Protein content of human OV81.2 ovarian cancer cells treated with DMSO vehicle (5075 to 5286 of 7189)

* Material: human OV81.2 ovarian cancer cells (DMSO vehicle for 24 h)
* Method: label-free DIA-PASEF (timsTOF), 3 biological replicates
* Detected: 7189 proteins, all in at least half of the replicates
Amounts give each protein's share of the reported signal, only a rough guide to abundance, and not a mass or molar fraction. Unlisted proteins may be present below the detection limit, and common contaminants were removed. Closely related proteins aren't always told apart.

5075. ASCC1, Activating signal cointegrator 1 complex subunit 1 | 19 ppm
5076. NUFIP1, FMR1-interacting protein NUFIP1 | 19 ppm
5077. CENPH, Centromere protein H | 19 ppm
5078. TXNDC15, Thioredoxin domain-containing protein 15 | 19 ppm
5079. NAA30, N-alpha-acetyltransferase 30 | 19 ppm
5080. BPGM, Bisphosphoglycerate mutase | 19 ppm
5081. MPV17, Mitochondrial inner membrane protein Mpv17 | 19 ppm
5082. BRD1, Bromodomain-containing protein 1 | 19 ppm
5083. EHBP1L1, EH domain-binding protein 1-like protein 1 | 19 ppm
5084. NAA20, N-alpha-acetyltransferase 20 | 19 ppm
5085. CUX1, Homeobox protein cut-like 1 | 19 ppm
5086. DOCK10, Dedicator of cytokinesis protein 10 | 19 ppm
5087. PDE3B, cGMP-inhibited 3',5'-cyclic phosphodiesterase 3B | 19 ppm
5088. ASB3, Ankyrin repeat and SOCS box protein 3 | 19 ppm
5089. SPG11, Spatacsin | 19 ppm
5090. PHYH, Phytanoyl-CoA dioxygenase, peroxisomal | 19 ppm
5091. LAMTOR2, Ragulator complex protein LAMTOR2 | 19 ppm
5092. INA, Alpha-internexin | 19 ppm
5093. SSX2IP, Afadin- and alpha-actinin-binding protein | 19 ppm
5094. WBP2, WW domain-binding protein 2 | 19 ppm
5095. RANBP9, Ran-binding protein 9 | 19 ppm
5096. YIPF6, Protein YIPF6 | 19 ppm
5097. PTGR3, Prostaglandin reductase 3 | 19 ppm
5098. TRMT2A, tRNA (uracil-5-)-methyltransferase homolog A | 19 ppm
5099. AFF4, AF4/FMR2 family member 4 | 19 ppm
5100. GEMIN8, Gem-associated protein 8 | 19 ppm
5101. CDC26, Anaphase-promoting complex subunit CDC26 | 19 ppm
5102. SEC14L1, SEC14-like protein 1 | 19 ppm
5103. PVR, Poliovirus receptor | 19 ppm
5104. PLXNB2, Plexin-B2 | 19 ppm
5105. XPNPEP3, Xaa-Pro aminopeptidase 3 | 19 ppm
5106. BAZ2B, Bromodomain adjacent to zinc finger domain protein 2B | 19 ppm
5107. NUDT12, NAD-capped RNA hydrolase NUDT12 | 19 ppm
5108. BORCS6, BLOC-1-related complex subunit 6 | 19 ppm
5109. ASXL2, Putative Polycomb group protein ASXL2 | 19 ppm
5110. PI4K2A, Phosphatidylinositol 4-kinase type 2-alpha | 19 ppm
5111. SUDS3, Sin3 histone deacetylase corepressor complex component SDS3 | 19 ppm
5112. ASB6, Ankyrin repeat and SOCS box protein 6 | 19 ppm
5113. ZNF462, Zinc finger protein 462 | 19 ppm
5114. MUS81, Structure-specific endonuclease subunit MUS81 | 19 ppm
5115. FAM83H, Protein FAM83H | 19 ppm
5116. ITPR1, Inositol 1,4,5-trisphosphate-gated calcium channel ITPR1 | 19 ppm
5117. TTC28, Tetratricopeptide repeat protein 28 | 19 ppm
5118. TMEM192, Transmembrane protein 192 | 18 ppm
5119. RCCD1, RCC1 domain-containing protein 1 | 18 ppm
5120. ANGEL2, Protein angel homolog 2 | 18 ppm
5121. FAM120B, Constitutive coactivator of peroxisome proliferator-activated receptor gamma | 18 ppm
5122. MORC2, ATPase MORC2 | 18 ppm
5123. HMGCL, Hydroxymethylglutaryl-CoA lyase, mitochondrial | 18 ppm
5124. NTAQ1, Protein N-terminal glutamine amidohydrolase | 18 ppm
5125. PPP3CB, Serine/threonine-protein phosphatase 2B catalytic subunit beta isoform | 18 ppm
5126. ZBTB11, Zinc finger and BTB domain-containing protein 11 | 18 ppm
5127. CDK8, Cyclin-dependent kinase 8 | 18 ppm
5128. DTX3L, E3 ubiquitin-protein ligase DTX3L | 18 ppm
5129. RAPGEF2, Rap guanine nucleotide exchange factor 2 | 18 ppm
5130. CCDC32, Coiled-coil domain-containing protein 32 | 18 ppm
5131. ATG13, Autophagy-related protein 13 | 18 ppm
5132. MRS2, Magnesium transporter MRS2 homolog, mitochondrial | 18 ppm
5133. CAAP1, Caspase activity and apoptosis inhibitor 1 | 18 ppm
5134. LZTFL1, Leucine zipper transcription factor-like protein 1 | 18 ppm
5135. FEM1B, Protein fem-1 homolog B | 18 ppm
5136. TMEM9B, Transmembrane protein 9B | 18 ppm
5137. SLC9A6, Sodium/hydrogen exchanger 6 | 18 ppm
5138. RUFY3, Protein RUFY3 | 18 ppm
5139. CIAO2A, Cytosolic iron-sulfur assembly component 2A | 18 ppm
5140. NXN, Nucleoredoxin | 18 ppm
5141. OMA1, Metalloendopeptidase OMA1, mitochondrial | 18 ppm
5142. FYN, Tyrosine-protein kinase Fyn | 18 ppm
5143. PDSS1, All trans-polyprenyl-diphosphate synthase PDSS1 | 18 ppm
5144. TLE3, Transducin-like enhancer protein 3 | 18 ppm
5145. RABEP2, Rab GTPase-binding effector protein 2 | 18 ppm
5146. ERCC1, DNA excision repair protein ERCC-1 | 18 ppm
5147. ZFP64, Zinc finger protein 64 | 18 ppm
5148. SMAD4, Mothers against decapentaplegic homolog 4 | 18 ppm
5149. OXSM, 3-oxoacyl-[acyl-carrier-protein] synthase, mitochondrial | 18 ppm
5150. NDUFAF6, NADH dehydrogenase (ubiquinone) complex I, assembly factor 6 | 18 ppm
5151. MTFMT, Methionyl-tRNA formyltransferase, mitochondrial | 18 ppm
5152. RBM5, RNA-binding protein 5 | 18 ppm
5153. TEAD1, Transcriptional enhancer factor TEF-1 | 18 ppm
5154. TMEM135, Transmembrane protein 135 | 18 ppm
5155. ATG4B, Cysteine protease ATG4B | 18 ppm
5156. GMPR, GMP reductase 1 | 18 ppm
5157. ADD1, Alpha-adducin | 18 ppm
5158. MORC3, MORC family CW-type zinc finger protein 3 | 18 ppm
5159. WNK2, Serine/threonine-protein kinase WNK2 | 18 ppm
5160. TBC1D17, TBC1 domain family member 17 | 18 ppm
5161. TRAF2, TNF receptor-associated factor 2 | 18 ppm
5162. ZDHHC13, Palmitoyltransferase ZDHHC13 | 18 ppm
5163. MICALL1, MICAL-like protein 1 | 18 ppm
5164. JMJD4, 2-oxoglutarate and iron-dependent oxygenase JMJD4 | 18 ppm
5165. FAM8A1, Protein FAM8A1 | 18 ppm
5166. ZNF324/ZNF324B, Zinc finger protein 324A | 18 ppm
5167. MRPL54, Large ribosomal subunit protein mL54 | 18 ppm
5168. TRIOBP, TRIO and F-actin-binding protein | 18 ppm
5169. ARID1A, AT-rich interactive domain-containing protein 1A | 18 ppm
5170. TRAM2, Translocating chain-associated membrane protein 2 | 18 ppm
5171. SEC24A, Protein transport protein Sec24A | 18 ppm
5172. PDLIM2, PDZ and LIM domain protein 2 | 18 ppm
5173. TMX4, Thioredoxin-related transmembrane protein 4 | 18 ppm
5174. GALM, Galactose mutarotase | 18 ppm
5175. GNG10, Guanine nucleotide-binding protein G(I)/G(S)/G(O) subunit gamma-10 | 18 ppm
5176. LIG4, DNA ligase 4 | 18 ppm
5177. SLC37A4, Glucose-6-phosphate exchanger SLC37A4 | 18 ppm
5178. AFG1L, AFG1-like ATPase | 18 ppm
5179. MICAL1, [F-actin]-monooxygenase MICAL1 | 18 ppm
5180. POLR2D, DNA-directed RNA polymerase II subunit RPB4 | 18 ppm
5181. PDLIM3, PDZ and LIM domain protein 3 | 18 ppm
5182. IGSF8, Immunoglobulin superfamily member 8 | 18 ppm
5183. TRIM29, Tripartite motif-containing protein 29 | 18 ppm, detected in 2 of 3
5184. C8orf33, UPF0488 protein C8orf33 | 18 ppm
5185. RABGEF1, Rab5 GDP/GTP exchange factor | 18 ppm
5186. FOXK2, Forkhead box protein K2 | 18 ppm
5187. ABTB2, Ankyrin repeat and BTB/POZ domain-containing protein 2 | 18 ppm
5188. CNOT11, CCR4-NOT transcription complex subunit 11 | 18 ppm
5189. POSTN, Periostin | 18 ppm, detected in 2 of 3
5190. ACTR5, Actin-related protein 5 | 18 ppm
5191. VLDLR, Very low-density lipoprotein receptor | 18 ppm
5192. MIS18A, Protein Mis18-alpha | 18 ppm
5193. DUSP11, RNA/RNP complex-1-interacting phosphatase | 18 ppm
5194. PHRF1, PHD and RING finger domain-containing protein 1 | 18 ppm
5195. UGGT2, UDP-glucose:glycoprotein glucosyltransferase 2 | 18 ppm
5196. PTPN6, Tyrosine-protein phosphatase non-receptor type 6 | 18 ppm
5197. GOSR1, Golgi SNAP receptor complex member 1 | 18 ppm
5198. SNF8, Vacuolar-sorting protein SNF8 | 18 ppm
5199. GTF2B, Transcription initiation factor IIB | 18 ppm
5200. KLHL9, Kelch-like protein 9 | 18 ppm
5201. PTAR1, Protein prenyltransferase alpha subunit repeat-containing protein 1 | 18 ppm
5202. PDPK1, 3-phosphoinositide-dependent protein kinase 1 | 18 ppm
5203. ABCD1, ATP-binding cassette sub-family D member 1 | 18 ppm
5204. BORCS5, BLOC-1-related complex subunit 5 | 18 ppm
5205. PTGR2, Prostaglandin reductase 2 | 18 ppm
5206. SPTY2D1, Protein SPT2 homolog | 18 ppm
5207. TRAPPC6B, Trafficking protein particle complex subunit 6B | 18 ppm
5208. WIZ, Protein Wiz | 18 ppm
5209. TYW5, tRNA wybutosine-synthesizing protein 5 | 18 ppm
5210. MRPL34, Large ribosomal subunit protein bL34m | 18 ppm
5211. ABRAXAS1, BRCA1-A complex subunit Abraxas 1 | 18 ppm
5212. H6PD, GDH/6PGL endoplasmic bifunctional protein | 18 ppm
5213. NAA16, N-alpha-acetyltransferase 16, NatA auxiliary subunit | 18 ppm
5214. MMGT1, ER membrane protein complex subunit 5 | 18 ppm
5215. MCUB, Calcium uniporter regulatory subunit MCUb, mitochondrial | 18 ppm
5216. ARSB, Arylsulfatase B | 18 ppm
5217. CKAP2L, Cytoskeleton-associated protein 2-like | 18 ppm
5218. MIEN1, Migration and invasion enhancer 1 | 18 ppm
5219. GLE1, mRNA export factor GLE1 | 18 ppm
5220. MED8, Mediator of RNA polymerase II transcription subunit 8 | 18 ppm
5221. NUP42, Nucleoporin NUP42 | 18 ppm
5222. ZNF460, Zinc finger protein 460 | 18 ppm
5223. PARVB, Beta-parvin | 18 ppm
5224. DLG3, Disks large homolog 3 | 18 ppm
5225. NUMBL, Numb-like protein | 18 ppm
5226. KLHL36, Kelch-like protein 36 | 18 ppm
5227. DPH6, Diphthine--ammonia ligase | 18 ppm
5228. CHPF, Chondroitin sulfate synthase 2 | 18 ppm
5229. TAF1B, TATA box-binding protein-associated factor RNA polymerase I subunit B | 18 ppm
5230. ELOVL1, Very long chain fatty acid elongase 1 | 18 ppm
5231. MLKL, Mixed lineage kinase domain-like protein | 18 ppm
5232. NFKBIL1, NF-kappa-B inhibitor-like protein 1 | 18 ppm
5233. TP53, Cellular tumor antigen p53 | 18 ppm
5234. BEND3, BEN domain-containing protein 3 | 18 ppm
5235. STAM2, Signal transducing adapter molecule 2 | 18 ppm
5236. MB21D2, Nucleotidyltransferase MB21D2 | 18 ppm
5237. MFGE8, Lactadherin | 18 ppm
5238. ZNFX1, NFX1-type zinc finger-containing protein 1 | 18 ppm
5239. HERC1, Probable E3 ubiquitin-protein ligase HERC1 | 18 ppm
5240. ABCG2, Broad substrate specificity ATP-binding cassette transporter ABCG2 | 18 ppm
5241. ING5, Inhibitor of growth protein 5 | 18 ppm
5242. RALGAPA1, Ral GTPase-activating protein subunit alpha-1 | 18 ppm
5243. ARID5B, AT-rich interactive domain-containing protein 5B | 18 ppm
5244. SBF1, Myotubularin-related protein 5 | 18 ppm
5245. USF2, Upstream stimulatory factor 2 | 17 ppm
5246. GEMIN2, Gem-associated protein 2 | 17 ppm
5247. COL6A2, Collagen alpha-2(VI) chain | 17 ppm
5248. POLG, DNA polymerase subunit gamma-1 | 17 ppm
5249. SPINT1, Kunitz-type protease inhibitor 1 | 17 ppm
5250. SENP7, Sentrin-specific protease 7 | 17 ppm
5251. RPUSD4, Pseudouridylate synthase RPUSD4, mitochondrial | 17 ppm
5252. N4BP1, NEDD4-binding protein 1 | 17 ppm
5253. TRAF4, TNF receptor-associated factor 4 | 17 ppm
5254. PDLIM1, PDZ and LIM domain protein 1 | 17 ppm
5255. BLM, RecQ-like DNA helicase BLM | 17 ppm
5256. WDR81, WD repeat-containing protein 81 | 17 ppm
5257. DPF2, Zinc finger protein ubi-d4 | 17 ppm
5258. MTCL1, Microtubule cross-linking factor 1 | 17 ppm
5259. COX11, Cytochrome c oxidase assembly protein COX11, mitochondrial | 17 ppm
5260. PWWP2A, PWWP domain-containing protein 2A | 17 ppm
5261. RBM38, RNA-binding protein 38 | 17 ppm
5262. MED10, Mediator of RNA polymerase II transcription subunit 10 | 17 ppm
5263. PEX6, Peroxisomal ATPase PEX6 | 17 ppm
5264. PTCD1, Pentatricopeptide repeat-containing protein 1, mitochondrial | 17 ppm
5265. NSMCE2, E3 SUMO-protein ligase NSE2 | 17 ppm
5266. KANSL3, KAT8 regulatory NSL complex subunit 3 | 17 ppm
5267. MAST3, Microtubule-associated serine/threonine-protein kinase 3 | 17 ppm
5268. DCAF11, DDB1- and CUL4-associated factor 11 | 17 ppm
5269. TRIM21, E3 ubiquitin-protein ligase TRIM21 | 17 ppm
5270. OARD1, ADP-ribose glycohydrolase OARD1 | 17 ppm
5271. ELMOD2, ELMO domain-containing protein 2 | 17 ppm
5272. OTUD5, OTU domain-containing protein 5 | 17 ppm
5273. ZNF146, Zinc finger protein OZF | 17 ppm
5274. C17orf75, Protein Njmu-R1 | 17 ppm
5275. ARMC9, LisH domain-containing protein ARMC9 | 17 ppm
5276. VRK3, Serine/threonine-protein kinase VRK3 | 17 ppm
5277. SRC, Proto-oncogene tyrosine-protein kinase Src | 17 ppm
5278. RNF10, E3 ubiquitin-protein ligase RNF10 | 17 ppm
5279. GHDC, GH3 domain-containing protein | 17 ppm
5280. PRKRIP1, PRKR-interacting protein 1 | 17 ppm
5281. TTC13, Tetratricopeptide repeat protein 13 | 17 ppm
5282. DHX33, ATP-dependent RNA helicase DHX33 | 17 ppm
5283. ISG20, Interferon-stimulated gene 20 kDa protein | 17 ppm
5284. PCCA, Propionyl-CoA carboxylase alpha chain, mitochondrial | 17 ppm
5285. IRAK1, Interleukin-1 receptor-associated kinase 1 | 17 ppm
5286. RAB42, Ras-related protein Rab-42 | 17 ppm